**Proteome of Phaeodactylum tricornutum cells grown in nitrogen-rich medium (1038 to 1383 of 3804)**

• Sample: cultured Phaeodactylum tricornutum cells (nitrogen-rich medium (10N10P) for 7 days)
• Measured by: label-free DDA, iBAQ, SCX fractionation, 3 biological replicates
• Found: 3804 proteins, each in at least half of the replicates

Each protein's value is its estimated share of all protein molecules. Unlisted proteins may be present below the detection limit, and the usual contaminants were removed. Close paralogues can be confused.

• Phatr3_J11174.p1 – Predicted protein {ECO:0000313 — 79 ppm
• Phatr3_draftJ870.p1 – Predicted protein {ECO:0000313 — 79 ppm
• Phatr3_EG00084.p1 — 78 ppm
• Phatr3_J48785.p1 – Predicted protein {ECO:0000313 — 78 ppm
• Phatr3_J51837.p1 – Predicted protein {ECO:0000313 — 78 ppm, detected in 2 of 3
• Phatr3_J50019.p1 – Predicted protein {ECO:0000313 — 78 ppm
• Phatr3_J23547.p1 – Predicted protein {ECO:0000313 — 78 ppm
• Phatr3_J46792.p1 – Predicted protein {ECO:0000313 — 78 ppm
• Phatr3_J45016.p1 – Predicted protein {ECO:0000313 — 78 ppm
• Phatr3_J40658.p1 – Predicted protein {ECO:0000313 — 78 ppm
• Phatr3_J14688.p1 — 77 ppm
• Phatr3_J43831.p1 – Predicted protein {ECO:0000313 — 77 ppm
• Phatr3_J21147.p1 — 77 ppm
• Phatr3_EG02659.p1 – Predicted protein {ECO:0000313 — 77 ppm
• Phatr3_J46160.p1 – Predicted protein {ECO:0000313 — 77 ppm
• Phatr3_J30471.p1 – Methylenetetrahydrofolate reductase {ECO:0000256 — 77 ppm
• Phatr3_J15180.p1 — 77 ppm
• Phatr3_J49838.p1 – Predicted protein {ECO:0000313 — 77 ppm
• ACT1 – Actin/actin like protein {ECO:0000313 — 77 ppm
• Phatr3_J14762.p1 – Isocitrate dehydrogenase {ECO:0000313 — 77 ppm
• Phatr3_J47193.p1 — 77 ppm
• ISIP1 – Iron starvation induced protein {ECO:0000313 — 77 ppm
• Phatr3_J46133.p1 – Predicted protein {ECO:0000313 — 76 ppm
• Phatr3_EG02486.p1 – Predicted protein {ECO:0000313 — 76 ppm
• Phatr3_draftJ1648.p1 – Predicted protein {ECO:0000313 — 76 ppm
• Phatr3_J14990.p1 – Predicted protein {ECO:0000313 — 75 ppm
• Phatr3_J44423.p1 – Predicted protein {ECO:0000313 — 75 ppm
• KCT3 – Beta-ketoacyl-CoA thiolase {ECO:0000313 — 75 ppm
• Phatr3_J35396.p1 – Predicted protein {ECO:0000313 — 75 ppm
• Phatr3_J24739.p1 – Predicted protein {ECO:0000313 — 75 ppm
• Phatr3_J11281.p1 – Predicted protein {ECO:0000313 — 75 ppm
• Phatr3_J42329.p1 – Predicted protein {ECO:0000313 — 75 ppm
• Phatr3_J21198.p1 — 75 ppm
• Phatr3_EG02519.p1 – Predicted protein {ECO:0000313 — 75 ppm
• Phatr3_J34859.p1 – Predicted protein {ECO:0000313 — 75 ppm
• MPDC – MPDC mevalonate diphosphate decarboxylase {EC — 74 ppm
• Phatr3_EG02038.p1 — 74 ppm
• Phatr3_J12004.p1 – Predicted protein {ECO:0000313 — 74 ppm
• Phatr3_J11883.p1 — 74 ppm
• Phatr3_J37341.p1 – Carboxy-lyase {ECO:0000313 — 74 ppm
• Phatr3_EG02549.p1 – Predicted protein {ECO:0000313 — 74 ppm
• Phatr3_J16891.p1 – Predicted protein {ECO:0000313 — 74 ppm
• Phatr3_J43856.p1 – Predicted protein {ECO:0000313 — 73 ppm
• Phatr3_J26363.p1 – Predicted protein {ECO:0000313 — 73 ppm
• Phatr3_J15145.p1 — 73 ppm
• VTE1 – Tocopherol cyclase {ECO:0000313 — 73 ppm
• Phatr3_J45124.p1 – Predicted protein {ECO:0000313 — 73 ppm
• RPN7 – Regulatory proteasome non-atpase subunit 7 {ECO:0000313 — 73 ppm
• Phatr3_J44547.p1 – Predicted protein {ECO:0000313 — 73 ppm
• Phatr3_J35960.p1 – Predicted protein {ECO:0000313 — 73 ppm
• Phatr3_J39961.p1 – Predicted protein {ECO:0000313 — 73 ppm
• GLO_2 – Glyoxalase {ECO:0000313 — 73 ppm
• Phatr3_J51134.p1 – Predicted protein {ECO:0000313 — 73 ppm
• Phatr3_J13320.p1 – Predicted protein {ECO:0000313 — 73 ppm
• PCNA – Proliferating cell nuclear antigen {ECO:0000256 — 73 ppm
• Phatr3_J10902.p1 – Predicted protein {ECO:0000313 — 73 ppm
• Phatr3_J43886.p1 – Predicted protein {ECO:0000313 — 73 ppm
• Phatr3_J5512.p1 – Predicted protein {ECO:0000313 — 72 ppm
• Phatr3_J39529.p1 — 72 ppm
• Phatr3_J47141.p1 – Predicted protein {ECO:0000313 — 72 ppm
• GFA1 – Glutamine-fructose-6-phosphate transaminase {ECO:000031 — 72 ppm
• Phatr3_J25840.p1 – Predicted protein {ECO:0000313 — 72 ppm
• CHLH – Protoporphyrin IX magnesium chelatase, subunit H {ECO:0 — 71 ppm
• Phatr3_J41476.p1 – Predicted protein {ECO:0000313 — 71 ppm
• Phatr3_J27166.p1 – Predicted protein {ECO:0000313 — 71 ppm
• CACYBP – Calcyclin-binding protein {ECO:0000313 — 71 ppm
• Phatr3_J18337.p1 – Asparagine synthetase {ECO:0000256 — 70 ppm
• Phatr3_J47746.p1 – Predicted protein {ECO:0000313 — 70 ppm
• Phatr3_J39942.p1 – Predicted protein {ECO:0000313 — 70 ppm
• Phatr3_J48211.p1 – Predicted protein {ECO:0000313 — 70 ppm
• Phatr3_J21897.p1 – G protein beta subunit {ECO:0000313 — 70 ppm
• Phatr3_EG01563.p1 — 70 ppm
• Phatr3_J40956.p1 – Predicted protein {ECO:0000313 — 70 ppm
• Phatr3_J31367.p1 – Predicted protein {ECO:0000313 — 70 ppm
• Phatr3_EG02565.p1 – Predicted protein {ECO:0000313 — 70 ppm
• COPIEPSILON – Predicted protein {ECO:0000313 — 69 ppm
• Phatr3_J35252.p1 – F-actin capping protein {ECO:0000313 — 69 ppm
• Phatr3_J37749.p1 – Predicted protein {ECO:0000313 — 69 ppm
• Phatr3_J43285.p1 – Predicted protein {ECO:0000313 — 69 ppm
• Phatr3_J48482.p1 – Predicted protein {ECO:0000313 — 69 ppm
• Phatr3_J31620.p1 – Predicted protein {ECO:0000313 — 69 ppm, detected in 2 of 3
• Phatr3_J43900.p1 – Predicted protein {ECO:0000313 — 69 ppm
• Phatr3_J24186.p1 – Predicted protein {ECO:0000313 — 69 ppm
• Phatr3_J43671.p1 – Predicted protein {ECO:0000313 — 69 ppm
• Phatr3_J50045.p1 — 69 ppm
• Phatr3_EG01459.p1 — 69 ppm
• Phatr3_J46880.p1 – Predicted protein {ECO:0000313 — 68 ppm
• Phatr3_J47589.p1 – Predicted protein {ECO:0000313 — 68 ppm
• Phatr3_J27735.p1 – Predicted protein {ECO:0000313 — 68 ppm
• Phatr3_J38067.p1 – Predicted protein {ECO:0000313 — 68 ppm
• Phatr3_J14427.p1 – Predicted protein {ECO:0000313 — 68 ppm
• Phatr3_J48517.p1 – Predicted protein {ECO:0000313 — 68 ppm
• Phatr3_J7969.p1 – Predicted protein {ECO:0000313 — 68 ppm
• ERD – Early-response-to-dehydration protein {ECO:0000313 — 68 ppm
• Phatr3_EG02431.p1 – Predicted protein {ECO:0000313 — 67 ppm
• Phatr3_J34582.p1 – Predicted protein {ECO:0000313 — 67 ppm
• Phatr3_EG02395.p1 – Predicted protein {ECO:0000313 — 67 ppm
• Phatr3_EG02660.p1 – Predicted protein {ECO:0000313 — 67 ppm
• ATPASE2-3A – P3A, P type ATPase {ECO:0000313 — 67 ppm
• Phatr3_J38261.p1 – Predicted protein {ECO:0000313 — 67 ppm
• Phatr3_J29212.p1 – Predicted protein {ECO:0000313 — 67 ppm
• Phatr3_J46705.p1 — 66 ppm
• Phatr3_J47565.p1 – Predicted protein {ECO:0000313 — 66 ppm
• Phatr3_J45122.p1 – Predicted protein {ECO:0000313 — 66 ppm
• Phatr3_J44512.p1 – Predicted protein {ECO:0000313 — 66 ppm
• Phatr3_J28730.p1 – Predicted protein {ECO:0000313 — 66 ppm
• Phatr3_J42527.p1 – Predicted protein {ECO:0000313 — 66 ppm
• Phatr3_J50384.p1 – Predicted protein {ECO:0000313 — 66 ppm
• Phatr3_J34093.p1 – Predicted protein {ECO:0000313 — 66 ppm
• Phatr3_J48112.p1 – Predicted protein {ECO:0000313 — 66 ppm
• Phatr3_J41069.p1 – Predicted protein {ECO:0000313 — 65 ppm
• Phatr3_J8230.p1 – Predicted protein {ECO:0000313 — 65 ppm
• Phatr3_J46448.p1 – Predicted protein {ECO:0000313 — 65 ppm
• Phatr3_J35262.p1 – Predicted protein {ECO:0000313 — 65 ppm
• Phatr3_J7208.p1 – Predicted protein {ECO:0000313 — 65 ppm
• Phatr3_J38509.p1 – Arginase {ECO:0000256 — 65 ppm
• Phatr3_J45227.p1 – Predicted protein {ECO:0000313 — 65 ppm
• Phatr3_J34898.p1 – Predicted protein {ECO:0000313 — 65 ppm
• Phatr3_J47099.p1 – Predicted protein {ECO:0000313 — 65 ppm
• EIF6 – Eukaryotic translation initiation factor 6 {ECO:0000256 — 64 ppm
• Phatr3_J47134.p1 – Predicted protein {ECO:0000313 — 64 ppm
• PK6 – Pyruvate kinase {ECO:0000256 — 64 ppm
• Phatr3_EG01965.p1 – Predicted protein {ECO:0000313 — 64 ppm
• Phatr3_J10835.p1 – Translation initiation factor IF-2 {ECO:0000256 — 64 ppm
• Phatr3_J55177.p1 – Spermine/spermidine synthase {ECO:0000313 — 64 ppm
• Phatr3_J27821.p1 – Predicted protein {ECO:0000313 — 64 ppm
• Phatr3_J41287.p1 – Predicted protein {ECO:0000313 — 64 ppm
• Phatr3_J36940.p1 – Predicted protein {ECO:0000313 — 64 ppm
• Phatr3_J27762.p1 — 64 ppm
• Phatr3_J46406.p1 – Predicted protein {ECO:0000313 — 64 ppm
• GALE1 – UDP-glucose 4-epimerase {ECO:0000313 — 64 ppm
• Phatr3_J46281.p1 – Predicted protein {ECO:0000313 — 63 ppm
• Phatr3_J21135.p1 – Predicted protein {ECO:0000313 — 63 ppm
• Phatr3_J44643.p1 – Predicted protein {ECO:0000313 — 63 ppm
• Phatr3_J44459.p1 – Predicted protein {ECO:0000313 — 63 ppm
• Phatr3_J13894.p1 — 63 ppm
• Phatr3_J49777.p1 – Predicted protein {ECO:0000313 — 63 ppm
• Phatr3_J50049.p1 – Predicted protein {ECO:0000313 — 63 ppm
• TRX-Y – Thioredoxin y {ECO:0000313 — 63 ppm
• Phatr3_J34853.p1 – Predicted protein {ECO:0000313 — 63 ppm
• Phatr3_J48859.p1 – Predicted protein {ECO:0000313 — 63 ppm
• Phatr3_J15709.p1 – Predicted protein {ECO:0000313 — 63 ppm
• Phatr3_J45624.p1 – Predicted protein {ECO:0000313 — 63 ppm
• Phatr3_J38627.p1 – Predicted protein {ECO:0000313 — 63 ppm
• Phatr3_J6402.p1 – Predicted protein {ECO:0000313 — 63 ppm
• Phatr3_draftJ561.p1 – Methionine aminopeptidase 1 {ECO:0000256 — 62 ppm
• Phatr3_J39325.p1 – Predicted protein {ECO:0000313 — 62 ppm
• Phatr3_J49325.p1 – Predicted protein {ECO:0000313 — 62 ppm
• Phatr3_J41702.p1 – Predicted protein {ECO:0000313 — 62 ppm
• Phatr3_EG00684.p1 — 62 ppm
• Phatr3_J49064.p1 – Predicted protein {ECO:0000313 — 62 ppm
• Phatr3_J47306.p1 – Predicted protein {ECO:0000313 — 62 ppm
• Phatr3_EG00296.p1 — 62 ppm
• Phatr3_J45773.p1 – ATP-dependent Clp protease proteolytic subunit {ECO:0000256 — 62 ppm
• Phatr3_J44554.p1 – Predicted protein {ECO:0000313 — 62 ppm
• Phatr3_J18533.p1 – Predicted protein {ECO:0000313 — 62 ppm
• Phatr3_J44024.p1 – Predicted protein {ECO:0000313 — 62 ppm
• SAR1A – Predicted protein {ECO:0000313 — 62 ppm
• Phatr3_EG02523.p1 – Predicted protein {ECO:0000313 — 62 ppm
• Phatr3_J42843.p1 – Predicted protein {ECO:0000313 — 62 ppm
• Phatr3_J27508.p1 – Proteasome subunit alpha type {ECO:0000256 — 62 ppm
• YP_005090329.1 – cox2 gene product (mitochondrion) — 62 ppm
• Phatr3_J23811.p1 – Predicted protein {ECO:0000313 — 61 ppm
• Phatr3_J42426.p1 – Predicted protein {ECO:0000313 — 61 ppm
• Phatr3_J40792.p1 – Predicted protein {ECO:0000313 — 61 ppm
• Phatr3_J46550.p1 – Predicted protein {ECO:0000313 — 61 ppm
• Phatr3_J12674.p1 – Predicted protein {ECO:0000313 — 61 ppm
• GALK1 – Galactokinase {ECO:0000313 — 60 ppm
• Phatr3_J30572.p1 — 60 ppm
• Phatr3_J21430.p1 – Predicted protein {ECO:0000313 — 60 ppm
• Phatr3_J49580.p1 – Predicted protein {ECO:0000313 — 60 ppm
• Phatr3_J13078.p1 – Predicted protein {ECO:0000313 — 60 ppm
• Phatr3_J48966.p1 – Predicted protein {ECO:0000313 — 60 ppm
• YP_874373.1 – hypothetical protein PhtrCp016 — 60 ppm
• Phatr3_J54493.p1 – Udp-n-acetylglucosamine diphosphorylase {ECO:0000313 — 60 ppm
• Phatr3_J9342.p1 – Predicted protein {ECO:0000313 — 60 ppm
• Phatr3_J49119.p1 – Predicted protein {ECO:0000313 — 60 ppm
• Phatr3_J22411.p1 – Predicted protein {ECO:0000313 — 59 ppm
• GLO_1 – Glyoxalase {ECO:0000313 — 59 ppm
• SAD – Predicted protein {ECO:0000313 — 59 ppm
• Phatr3_J20445.p1 – Predicted protein {ECO:0000313 — 59 ppm
• Phatr3_J34538.p1 – Predicted protein {ECO:0000313 — 59 ppm
• Phatr3_J43127.p1 – Predicted protein {ECO:0000313 — 59 ppm
• Phatr3_EG02321.p1 – Ferredoxin--NADP reductase {ECO:0000256 — 59 ppm
• Phatr3_EG02462.p1 – Predicted protein {ECO:0000313 — 58 ppm
• Phatr3_J23399.p1 — 58 ppm
• Phatr3_J25739.p1 – Predicted protein {ECO:0000313 — 58 ppm
• Phatr3_J46187.p1 – Predicted protein {ECO:0000313 — 58 ppm
• Phatr3_J46071.p1 – Predicted protein {ECO:0000313 — 58 ppm
• MOB1 – Predicted protein {ECO:0000313 — 58 ppm
• Phatr3_EG02413.p1 — 58 ppm
• Phatr3_J19329.p1 – Predicted protein {ECO:0000313 — 58 ppm
• Phatr3_J47367.p1 – Predicted protein {ECO:0000313 — 58 ppm
• Phatr3_draftJ1638.p1 – Predicted protein {ECO:0000313 — 58 ppm
• Phatr3_J6626.p1 – Predicted protein {ECO:0000313 — 58 ppm
• Phatr3_EG01536.p1 — 57 ppm
• Phatr3_J11373.p1 – Predicted protein {ECO:0000313 — 57 ppm
• Phatr3_J8663.p1 – Predicted protein {ECO:0000313 — 57 ppm
• Phatr3_J45240.p1 – Predicted protein {ECO:0000313 — 57 ppm
• Phatr3_J43727.p1 – Predicted protein {ECO:0000313 — 57 ppm
• Phatr3_J43698.p1 – Predicted protein {ECO:0000313 — 57 ppm
• Phatr3_J43922.p1 – Predicted protein {ECO:0000313 — 57 ppm
• Phatr3_J32272.p1 — 57 ppm
• Phatr3_J45894.p1 – Predicted protein {ECO:0000313 — 57 ppm
• Phatr3_J46924.p1 – Predicted protein {ECO:0000313 — 57 ppm
• Phatr3_J43061.p1 – Predicted protein {ECO:0000313 — 57 ppm
• Phatr3_J45053.p1 – Predicted protein {ECO:0000313 — 57 ppm
• Phatr3_J47994.p1 — 56 ppm
• Phatr3_J27385.p1 – Predicted protein {ECO:0000313 — 56 ppm
• Phatr3_J4014.p1 – Predicted protein {ECO:0000313 — 56 ppm
• Phatr3_J50498.p1 – Predicted protein {ECO:0000313 — 56 ppm
• Phatr3_J29885.p1 – Predicted protein {ECO:0000313 — 56 ppm
• Phatr3_J28743.p1 – Predicted protein {ECO:0000313 — 56 ppm
• Phatr3_J51271.p1 – Peptidyl-prolyl cis-trans isomerase {ECO:0000256 — 56 ppm
• Phatr3_J43770.p1 – Predicted protein {ECO:0000313 — 56 ppm
• Phatr3_J45516.p1 – Predicted protein {ECO:0000313 — 55 ppm
• Phatr3_J28585.p1 – Branched-chain-amino-acid aminotransferase {ECO:0000256 — 55 ppm
• Phatr3_J46881.p1 – Predicted protein {ECO:0000313 — 55 ppm
• Phatr3_J48766.p1 – Predicted protein {ECO:0000313 — 55 ppm
• Phatr3_EG02614.p1 – Predicted protein {ECO:0000313 — 55 ppm
• Phatr3_J45609.p1 – Predicted protein {ECO:0000313 — 55 ppm
• Phatr3_J23639.p1 – Precursor of phosphorylase udp-glucose diphosphorylase {ECO:0000313 — 55 ppm
• Phatr3_J46323.p1 – Predicted protein {ECO:0000313 — 55 ppm
• Phatr3_J48977.p1 – Predicted protein {ECO:0000313 — 55 ppm, detected in 2 of 3
• Phatr3_J41282.p1 – Predicted protein {ECO:0000313 — 55 ppm
• Phatr3_J10666.p1 – Predicted protein {ECO:0000313 — 55 ppm
• SEC61ALPHA – Transport protein Sec61 alpha subunit {ECO:0000313 — 55 ppm
• Phatr3_J49764.p1 – Predicted protein {ECO:0000313 — 55 ppm
• Phatr3_J49313.p1 – Predicted protein {ECO:0000313 — 55 ppm
• Phatr3_J45376.p1 – Predicted protein {ECO:0000313 — 54 ppm
• Phatr3_J45461.p1 – Predicted protein {ECO:0000313 — 54 ppm
• Phatr3_J35625.p1 – Predicted protein {ECO:0000313 — 54 ppm, detected in 2 of 3
• Phatr3_J19341.p1 – Predicted protein {ECO:0000313 — 54 ppm
• Phatr3_EG00743.p1 — 54 ppm
• Phatr3_J49081.p1 – Predicted protein {ECO:0000313 — 54 ppm
• Phatr3_J31768.p1 – Elongation factor Ts, mitochondrial {ECO:0000256 — 54 ppm
• Phatr3_J46304.p1 – Predicted protein {ECO:0000313 — 54 ppm
• Phatr3_J45226.p1 – Predicted protein {ECO:0000313 — 54 ppm
• Phatr3_J47348.p1 – Predicted protein {ECO:0000313 — 54 ppm
• Phatr3_J17885.p1 – Predicted protein {ECO:0000313 — 54 ppm
• Phatr3_J12366.p1 – Predicted protein {ECO:0000313 — 54 ppm
• Phatr3_J46626.p1 – Predicted protein {ECO:0000313 — 54 ppm
• Phatr3_J43106.p1 – Predicted protein {ECO:0000313 — 54 ppm
• Phatr3_J32869.p1 — 54 ppm
• Phatr3_J15495.p1 – Glucokinase {ECO:0000313 — 54 ppm
• Phatr3_J13088.p1 – Predicted protein {ECO:0000313 — 53 ppm
• Phatr3_J36743.p1 – Predicted protein {ECO:0000313 — 53 ppm
• HSP40A – Chaperone, dnaj-like protein {ECO:0000313 — 53 ppm
• Phatr3_EG02528.p1 – Predicted protein {ECO:0000313 — 53 ppm
• PGM_1 – Mutase phosphoglucomutase {ECO:0000313 — 53 ppm
• Phatr3_J37793.p1 – Predicted protein {ECO:0000313 — 53 ppm
• Phatr3_EG01037.p1 — 52 ppm
• Phatr3_J14191.p1 – Predicted protein {ECO:0000313 — 52 ppm
• DER1 – Peroxisomal 2,4-dienoyl-CoA reductase {ECO:0000313 — 52 ppm
• Phatr3_J30461.p1 – Predicted protein {ECO:0000313 — 52 ppm
• Phatr3_J49437.p1 – Nucleoside-diphosphate-sugar epimerases-like protein {ECO:0000313 — 52 ppm
• Phatr3_J43746.p1 — 52 ppm
• GLURS_1 – Glutamate-trna ligase {ECO:0000313 — 52 ppm
• Phatr3_J36711.p1 — 52 ppm
• Phatr3_J8741.p1 – Predicted protein {ECO:0000313 — 52 ppm
• Phatr3_J42483.p1 – Predicted protein {ECO:0000313 — 52 ppm
• Phatr3_EG02368.p1 – Predicted protein {ECO:0000313 — 51 ppm
• Phatr3_J13331.p1 – Predicted protein {ECO:0000313 — 51 ppm
• Phatr3_J29340.p1 — 51 ppm
• Phatr3_J37136.p1 – Predicted protein {ECO:0000313 — 51 ppm
• Phatr3_J42858.p1 – Predicted protein {ECO:0000313 — 51 ppm
• Phatr3_J36198.p1 – Predicted protein {ECO:0000313 — 51 ppm
• Phatr3_J49109.p1 – Predicted protein {ECO:0000313 — 51 ppm
• Phatr3_J52268.p1 – Lysophospholipase {ECO:0000313 — 51 ppm
• Phatr3_J32845.p1 – Predicted protein {ECO:0000313 — 51 ppm
• Phatr3_EG01640.p1 — 50 ppm
• Phatr3_J44898.p1 – Predicted protein {ECO:0000313 — 50 ppm
• Phatr3_J43143.p1 — 50 ppm
• TPS1 – Bifunctional trehalose-6-phosphate synthase {ECO:0000313 — 50 ppm
• Phatr3_J33776.p1 – Predicted protein {ECO:0000313 — 50 ppm
• Phatr3_draftJ552.p1 – Predicted protein {ECO:0000313 — 50 ppm
• Phatr3_J21789.p1 – T-complex protein 1 subunit gamma {ECO:0000256 — 50 ppm
• Phatr3_J49829.p1 – Predicted protein {ECO:0000313 — 50 ppm
• Phatr3_J45564.p1 – Predicted protein {ECO:0000313 — 50 ppm
• Phatr3_J27696.p1 – Predicted protein {ECO:0000313 — 50 ppm
• Phatr3_J34672.p1 – Predicted protein {ECO:0000313 — 50 ppm
• Phatr3_J34493.p1 – Predicted protein {ECO:0000313 — 50 ppm
• Phatr3_J41701.p1 – Predicted protein {ECO:0000313 — 50 ppm
• Phatr3_J25856.p1 – Predicted protein {ECO:0000313 — 50 ppm
• Phatr3_EG02250.p1 – Predicted protein {ECO:0000313 — 50 ppm
• GAPN – Glyceraldehyde-3-phosphate dehydrogenase {ECO:0000313 — 50 ppm
• Phatr3_J43398.p1 – Predicted protein {ECO:0000313 — 49 ppm
• Phatr3_J47010.p1 – Predicted protein {ECO:0000313 — 49 ppm
• Phatr3_J41745.p1 – Predicted protein {ECO:0000313 — 49 ppm
• Phatr3_EG02641.p1 – Predicted protein {ECO:0000313 — 49 ppm
• Phatr3_J34061.p1 – Predicted protein {ECO:0000313 — 49 ppm
• Phatr3_J18080.p1 – Predicted protein {ECO:0000313 — 49 ppm
• Phatr3_J43494.p1 – Predicted protein {ECO:0000313 — 49 ppm
• Phatr3_J44046.p1 – Predicted protein {ECO:0000313 — 49 ppm
• Phatr3_J31339.p1 – Predicted protein {ECO:0000313 — 49 ppm
• Phatr3_EG02328.p1 – Predicted protein {ECO:0000313 — 49 ppm
• Phatr3_J44806.p1 – Predicted protein {ECO:0000313 — 49 ppm
• Phatr3_J41790.p1 – Predicted protein {ECO:0000313 — 49 ppm
• Phatr3_J30334.p1 — 49 ppm
• RPE2 – Ribulose-phosphate 3-epimerase {ECO:0000256 — 49 ppm
• Phatr3_J48457.p1 – Predicted protein {ECO:0000313 — 49 ppm
• Phatr3_J45285.p1 – Predicted protein {ECO:0000313 — 49 ppm
• Phatr3_J34505.p1 – Predicted protein {ECO:0000313 — 49 ppm
• Phatr3_EG01333.p1 — 49 ppm
• Phatr3_J4227.p1 – Predicted protein {ECO:0000313 — 49 ppm
• Phatr3_J42989.p1 – Predicted protein {ECO:0000313 — 49 ppm
• Phatr3_J10674.p1 — 49 ppm
• Phatr3_J47918.p1 – Predicted protein {ECO:0000313 — 48 ppm
• Phatr3_J47943.p1 – Predicted protein {ECO:0000313 — 48 ppm
• Phatr3_J35510.p1 – Predicted protein {ECO:0000313 — 48 ppm
• Phatr3_J25067.p1 – Predicted protein {ECO:0000313 — 48 ppm
• Phatr3_J36880.p1 – Predicted protein {ECO:0000313 — 48 ppm
• Phatr3_J36168.p1 – Predicted protein {ECO:0000313 — 48 ppm
• Phatr3_J47843.p1 – Predicted protein {ECO:0000313 — 48 ppm
• CRTISO4 – Carotenoid isomerase {ECO:0000313 — 48 ppm
• Phatr3_J48810.p1 – Predicted protein {ECO:0000313 — 48 ppm
• Phatr3_J42990.p1 – Predicted protein {ECO:0000313 — 48 ppm
• Phatr3_J32916.p1 – Predicted protein {ECO:0000313 — 48 ppm
• Phatr3_J35876.p1 – Predicted protein {ECO:0000313 — 47 ppm
• Phatr3_J12587.p1 – Predicted protein {ECO:0000313 — 47 ppm, detected in 2 of 3
• Phatr3_J49960.p1 – Predicted protein {ECO:0000313 — 47 ppm
• Phatr3_EG02122.p1 — 47 ppm
• Phatr3_J47283.p1 – Predicted protein {ECO:0000313 — 47 ppm
• Phatr3_J49627.p1 – Predicted protein {ECO:0000313 — 47 ppm
• Phatr3_J45230.p1 – Predicted protein {ECO:0000313 — 47 ppm
• Phatr3_J41522.p1 – Predicted protein {ECO:0000313 — 47 ppm
• AP4MU – Predicted protein {ECO:0000313 — 47 ppm
• Phatr3_J16787.p1 – Predicted protein {ECO:0000313 — 47 ppm
• Phatr3_J44234.p1 – Predicted protein {ECO:0000313 — 47 ppm
• Phatr3_J45522.p1 – Predicted protein {ECO:0000313 — 47 ppm
• Phatr3_J43425.p1 – Predicted protein {ECO:0000313 — 47 ppm
• Phatr3_EG00707.p1 — 47 ppm
• Phatr3_J49248.p1 – Predicted protein {ECO:0000313 — 47 ppm
• Phatr3_J13396.p1 – Predicted protein {ECO:0000313 — 47 ppm
• Phatr3_J18323.p1 – Predicted protein {ECO:0000313 — 47 ppm
• Phatr3_J46867.p1 – Predicted protein {ECO:0000313 — 47 ppm, detected in 2 of 3
• Phatr3_J54986.p1 – Cell surface protein {ECO:0000313 — 47 ppm
• RPN5 – Regulatory proteasome non-atpase subunit 5 {ECO:0000313 — 47 ppm
• TPS2 – Bifunctional trehalose-6-phosphate synthase {ECO:000031 — 47 ppm
• Phatr3_J42929.p1 – Predicted protein {ECO:0000313 — 47 ppm, detected in 2 of 3
• Phatr3_J42505.p1 – Predicted protein {ECO:0000313 — 47 ppm
• Phatr3_J22418.p1 – Catalase {ECO:0000256 — 47 ppm
• Phatr3_J39940.p1 – Predicted protein {ECO:0000313 — 47 ppm
• Phatr3_J49943.p1 – Predicted protein {ECO:0000313 — 47 ppm
• Phatr3_J11358.p1 – Predicted protein {ECO:0000313 — 47 ppm
• Phatr3_J48179.p1 – Predicted protein {ECO:0000313 — 46 ppm